Title: gmhB, D-glycero-beta-D-manno-heptose-1,7-bisphosphate 7-phosphatase, Escherichia coli [P63228]

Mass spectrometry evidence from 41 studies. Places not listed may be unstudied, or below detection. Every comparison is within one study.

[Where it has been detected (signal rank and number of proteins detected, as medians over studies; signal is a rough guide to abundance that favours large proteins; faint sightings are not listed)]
- biofilm	rank 340 of 2400 (1 study)
- biofilm (Proteus mirabilis with Escherichia coli)	rank 1500 of 5300 (1 study)
- biofilm (Proteus mirabilis with Escherichia coli with Enterococcus faecalis)	rank 1600 of 5700 (1 study)
- cultured cells	rank 970 of 1900 (34 studies, middle half 820 to 1200)
- cultured cells (Escherichia coli with Escherichia virus T7)	rank 1300 of 2700 (1 study)
- cultured cells (Escherichia coli with Escherichia phage hildybeyeler)	rank 1200 of 2400 (1 study)

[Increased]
- Escherichia coli K-12 cells | editing-deficient IleRS vs wild-type IleRS, both with clpB deletion and valine added | 1.7× (n=4)
- engineered formatotrophic Escherichia coli K4 strains | K4M* strain vs K4e parental strain | 2.3× (n=3)
- engineered formatotrophic Escherichia coli K4 strains | evolved K4Me2 vs K4e parental strain | 2.9× (n=3)
- Escherichia coli BW25113 cells grown in Mueller Hinton broth, stationary phase | tolC ybjP double deletion vs wild type, stationary phase | 2× (n=3)

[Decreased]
- Escherichia coli K-12 cells growing in LB | 90 min outgrowth vs stationary phase (0 min) | 3.4× (n=2)

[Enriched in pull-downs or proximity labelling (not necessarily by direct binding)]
- soluble lysate of Escherichia coli on Ni-NTA columns | Resc4 pull-down vs column without bait | quantified only in Resc4 bait (n=2)